**Proteins co-purifying with tagged ATP synthase γ-subunit in human HEK293 cells lacking the δ-subunit, with Mg-ADP at 20 °C**

The γ-subunit of mitochondrial ATP synthase forms the central stalk with the δ- and ε-subunits, around which the three α- and three β-subunits of the catalytic F1 module assemble. A γ-subunit with C-terminal FLAG and Strep II tags was expressed in HEK293 cells whose δ-subunit gene had been disrupted by CRISPR. It was affinity-purified on Strep-Tactin and compared by SILAC with the tagged, unrelated mitochondrial protein CSKMT. Solubilisation and purification were done at 20 °C in buffer containing 1 mM MgCl2 and 0.2 mM ADP, conditions meant to favour nucleotide-dependent binding of α- and β-subunits.

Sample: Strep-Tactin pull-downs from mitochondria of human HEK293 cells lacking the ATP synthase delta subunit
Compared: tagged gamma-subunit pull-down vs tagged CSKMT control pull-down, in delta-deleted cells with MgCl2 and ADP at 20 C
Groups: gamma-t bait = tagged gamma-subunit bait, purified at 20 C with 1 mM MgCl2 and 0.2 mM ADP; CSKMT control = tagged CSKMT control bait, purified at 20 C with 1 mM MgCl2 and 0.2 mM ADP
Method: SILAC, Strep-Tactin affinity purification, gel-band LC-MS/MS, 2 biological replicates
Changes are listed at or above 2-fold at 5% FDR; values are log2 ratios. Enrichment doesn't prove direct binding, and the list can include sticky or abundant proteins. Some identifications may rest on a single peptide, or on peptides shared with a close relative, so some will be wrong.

Of 217 proteins tested, 1 was enriched.

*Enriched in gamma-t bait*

| gene | name | log2 ratio | same direction in |
| --- | --- | --- | --- |
| ATP5F1C | ATP synthase F(1) complex subunit gamma, mitochondrial | +3.3 | 2/2 |

The tagged γ-subunit was clearly enriched over the control pull-down, even under these nucleotide-containing conditions. The δ-deleted cells are a single CRISPR-derived clone, so the two biological replicates do not come from independent clones.